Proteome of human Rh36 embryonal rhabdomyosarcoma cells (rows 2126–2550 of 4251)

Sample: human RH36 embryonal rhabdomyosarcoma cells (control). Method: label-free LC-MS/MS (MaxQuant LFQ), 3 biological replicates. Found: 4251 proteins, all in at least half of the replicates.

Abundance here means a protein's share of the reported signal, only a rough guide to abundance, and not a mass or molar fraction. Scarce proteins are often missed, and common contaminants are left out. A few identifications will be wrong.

rank	gene	share (ppm)
2126	SLC39A7	37
2127	LGALS3	37
2128	LAMTOR5	37
2129	MRPL20	37
2130	NCAPH	37
2131	YES1	37
2132	UBE2D3/UBE2D2	37
2133	AGPAT4	37
2134	PDE12	37
2135	THYN1	37
2136	DYNLL2	37
2137	SNTB1	37
2138	TRAM1	37
2139	CHCHD5	37
2140	TMX4	37
2141	PAF1	37
2142	PAPSS1	37
2143	BZW2	36
2144	HSP90AB4P	36
2145	B3GAT3	36
2146	P3H3	36
2147	SH3GLB1	36
2148	RDH14	36
2149	MTX3	36
2150	ABCF2	36
2151	PML	36
2152	BCKDHB	36
2153	GPC1	36
2154	AP1G1	36
2155	ECM1	36
2156	VPS28	36
2157	DDX56	36
2158	MIDEAS	36
2159	NME3	36
2160	DOCK10	36
2161	PPME1	36
2162	BUB1B	36
2163	PFDN6	36
2164	HMG20A	36
2165	RRP7A	36
2166	ACP1	36
2167	COPS2	35
2168	REXO2	35
2169	ADGRE5	35
2170	RMND1	35
2171	PRR14L	35
2172	ITGA5	35
2173	ACBD5	35
2174	ZC3H11A	35
2175	RCOR1	35
2176	COX15	35
2177	MYG1	35
2178	KIAA2013	35
2179	LUC7L	35
2180	PCYOX1L	35
2181	CERS2	35
2182	DNAJA2	35
2183	RING1	35
2184	UGP2	35
2185	XPO5	35
2186	NDUFA12	35
2187	SCO2	35
2188	SLC1A5	34
2189	IER3IP1	34
2190	B3GALT6	34
2191	STAG1	34
2192	PFDN2	34
2193	GNA13	34
2194	CUL4B	34
2195	YTHDF2	34
2196	TUBA1C	34
2197	MESD	34
2198	CCDC90B	34
2199	TGOLN2	34
2200	GNAQ	34
2201	RBPJ	34
2202	CSNK2A2	34
2203	OPA3	34
2204	STMN2	34
2205	PRPF38A	34
2206	PUM1	34
2207	MAP7D1	34
2208	DYNLRB1	34
2209	NXT1/NXT2	34
2210	RBX1	33
2211	MOXD1	33
2212	MRPL55	33
2213	VIRMA	33
2214	THEM6	33
2215	SURF1	33
2216	EXOSC1	33
2217	KIF20A	33
2218	DNASE2	33
2219	IRF2BPL	33
2220	CDC40	33
2221	DNMT3A	33
2222	HIP1	33
2223	ICMT	33
2224	MMGT1	33
2225	TES	33
2226	GEMIN5	33
2227	SUMO2	33
2228	XRCC1	33
2229	DHTKD1	33
2230	UCHL5	33
2231	TIMM17B	32
2232	MAGEA9	32
2233	ACAD11	32
2234	GULP1	32
2235	PISD	32
2236	DDX41	32
2237	GCSH	32
2238	FITM1	32
2239	ADGRL2	32
2240	MYCBP	32
2241	FMR1	32
2242	PPP5C	32
2243	AKAP8L	32
2244	UBR4	32
2245	NID1	32
2246	NUDT5	32
2247	NSUN4	32
2248	ZMYM4	32
2249	CNOT1	32
2250	DOCK6	32
2251	MCTS1	32
2252	RPRD2	32
2253	EIF2B2	32
2254	VPS45	32
2255	ZMYND8	32
2256	PYROXD2	32
2257	RARS2	32
2258	ARHGEF17	32
2259	HPRT1	32
2260	TMED5	32
2261	PURB	32
2262	DYNC1LI1	32
2263	PLBD2	32
2264	HAX1	32
2265	PRIM2	31
2266	COPG2	31
2267	SRM	31
2268	INTS10	31
2269	TTLL12	31
2270	ATRX	31
2271	PDLIM5	31
2272	ZNF787	31
2273	SNX3	31
2274	SMNDC1	31
2275	FERMT2	31
2276	CAPN5	31
2277	MCAT	31
2278	RHOT1	31
2279	CTPS1	31
2280	GLE1	31
2281	TERF2	31
2282	DNAJB1	31
2283	SCAF4	31
2284	PHC2	31
2285	ARMCX2	31
2286	MGAT2	31
2287	SDHC	31
2288	GPX4	31
2289	PIN4	31
2290	APOL2	31
2291	LRRFIP1	31
2292	CLN6	31
2293	PCNP	31
2294	LAMTOR2	30
2295	INTS13	30
2296	TIMM21	30
2297	MPRIP	30
2298	MYH14	30
2299	STX5	30
2300	HELLS	30
2301	FSTL1	30
2302	COL4A1	30
2303	DDAH2	30
2304	MRPL35	30
2305	EFHD2	30
2306	NSFL1C	30
2307	AASDHPPT	30
2308	PFDN5	30
2309	RPE	30
2310	TPM1	30
2311	INTS5	30
2312	DR1	30
2313	RRAS2	30
2314	OTUB1	29
2315	TUT7	29
2316	MIA2	29
2317	GOLGA3	29
2318	EXOSC6	29
2319	PEX3	29
2320	UMPS	29
2321	PPM1F	29
2322	STX4	29
2323	NCSTN	29
2324	TMEM11	29
2325	DIAPH1	29
2326	MSI2	29
2327	ZNF207	29
2328	EIF4E	29
2329	FDPS	29
2330	CDK2AP1/CDK2AP2	29
2331	CPSF4	29
2332	ACSS3	29
2333	PCCB	29
2334	NDUFAF7	29
2335	HARS2	29
2336	XPOT	29
2337	DIMT1	29
2338	UTP11	29
2339	ARL6IP6	29
2340	SH3PXD2B	29
2341	TMEM41B	29
2342	CAPZA2	29
2343	CSNK1A1/CSNK1A1L	29
2344	RAB3GAP1	29
2345	TRIAP1	29
2346	NOL7	29
2347	PPP3CA	28
2348	FAHD2A/FAHD2B	28
2349	ETFDH	28
2350	NDUFB6	28
2351	FAM98A	28
2352	TRIR	28
2353	ACSF2	28
2354	BCAT1	28
2355	UTP3	28
2356	SRCAP	28
2357	PAXBP1	28
2358	PACSIN3	28
2359	TCEA3	28
2360	RFC1	28
2361	LARP7	28
2362	DBNL	28
2363	SLC29A1	28
2364	NDUFB11	28
2365	STRN3	28
2366	NAA10	28
2367	C9orf78	28
2368	CDS2	28
2369	DNAJB4	28
2370	PICALM	28
2371	HARS1	28
2372	RFC2	28
2373	PLSCR1	28
2374	MTPN	27
2375	ELOVL5	27
2376	PREPL	27
2377	RETREG3	27
2378	ACSS1	27
2379	POLR2G	27
2380	PITPNB	27
2381	FKBP11	27
2382	COA6	27
2383	CAP2	27
2384	ACAT2	27
2385	TXN2	27
2386	ADSL	27
2387	GPS1	27
2388	PSMD9	27
2389	CYBRD1	27
2390	GFM2	27
2391	GDAP1	27
2392	KRI1	27
2393	PUS1	27
2394	PARN	27
2395	NUCKS1	27
2396	POLR2H	27
2397	DICER1	27
2398	NELFCD	27
2399	CBX1	27
2400	CWC15	27
2401	SCAMP4	27
2402	FGFR4	27
2403	ERC1	27
2404	TMEM165	27
2405	NSD2	27
2406	STX18	27
2407	SEC24D	27
2408	RTTN	27
2409	ANAPC7	27
2410	PPWD1	26
2411	ENY2	26
2412	PLGRKT	26
2413	MOV10	26
2414	RRP15	26
2415	SIGMAR1	26
2416	GNAI3	26
2417	BMI1	26
2418	MYO6	26
2419	NSD3	26
2420	CHAF1B	26
2421	QDPR	26
2422	DNAH3	26
2423	ARL2	26
2424	SNTB2	26
2425	RBMXL1	26
2426	ACADS	26
2427	TIMM10B	26
2428	ZNF24	26
2429	ARHGEF18	26
2430	CNPY4	26
2431	UROD	26
2432	EPS8	26
2433	XPNPEP1	26
2434	GTPBP1	26
2435	XXYLT1	26
2436	DHCR24	26
2437	AP2S1	26
2438	UFSP2	26
2439	WDR48	26
2440	BCHE	25
2441	CUL1	25
2442	SIRT3	25
2443	RAB5A	25
2444	INTS9	25
2445	NOL8	25
2446	MPG	25
2447	RNF214	25
2448	CMC2	25
2449	LSM3	25
2450	CDH2	25
2451	SLC35E1	25
2452	NRAS	25
2453	RDH13	25
2454	CDIPT	25
2455	ZMAT2	25
2456	RNF20	25
2457	HSPE1-MOB4	25
2458	PWP1	25
2459	SELENOF	25
2460	CD151	25
2461	YIPF3	25
2462	MRPS18C	25
2463	NELFB	25
2464	RANBP3	25
2465	CLASP1	25
2466	NDUFC2	25
2467	ZEB2	25
2468	SMAP	25
2469	RRAS	25
2470	TMEM63A	25
2471	RAB11FIP1	25
2472	COX7A2L	25
2473	NDUFB8	25
2474	ABHD16A	25
2475	FHL1	25
2476	DENR	24
2477	RINT1	24
2478	HMGN1	24
2479	CLCC1	24
2480	SCAF11	24
2481	ARGLU1	24
2482	TFB1M	24
2483	EXOSC3	24
2484	PIN1	24
2485	PRPS1	24
2486	PPP1R10	24
2487	STX7	24
2488	PPFIBP1	24
2489	AHCYL1	24
2490	MAP4K4	24
2491	NUDCD1	24
2492	PI4K2A	24
2493	GNB4	24
2494	MAP1A	24
2495	RABL3	24
2496	NAXE	24
2497	PPP1CC	24
2498	PPP1R7	24
2499	ISCU	24
2500	ARID2	24
2501	HSPBP1	24
2502	ORC3	24
2503	PRRC1	24
2504	MAN1A2	24
2505	GPR89A/GPR89B	24
2506	EDEM3	24
2507	DHX37	24
2508	PUS7	24
2509	SUGT1	24
2510	STK26	24
2511	RGPD3	24
2512	SNX6	24
2513	CD47	23
2514	MRPL18	23
2515	EIF2A	23
2516	TAPBP	23
2517	LACTB	23
2518	EMC10	23
2519	MIF	23
2520	SLC39A14	23
2521	POLR2I	23
2522	RPF1	23
2523	SLC35B2	23
2524	GHITM	23
2525	MTA3	23
2526	ADRM1	23
2527	PRKAA1	23
2528	ATP6V1G1	23
2529	NUTF2	23
2530	ARHGAP1	23
2531	SCGN	23
2532	TOE1	23
2533	LMF2	23
2534	ATP2B4	23
2535	COIL	23
2536	SCAMP2	23
2537	EIF2B3	23
2538	CHAF1A	23
2539	RAB22A	23
2540	COL4A2	23
2541	CORO1B	23
2542	APOBEC3C	23
2543	OGA	23
2544	UNG	23
2545	CDC42BPB	23
2546	LUC7L2	23
2547	STARD3NL	23
2548	MRPL30	23
2549	NUFIP2	23
2550	MRPS14	23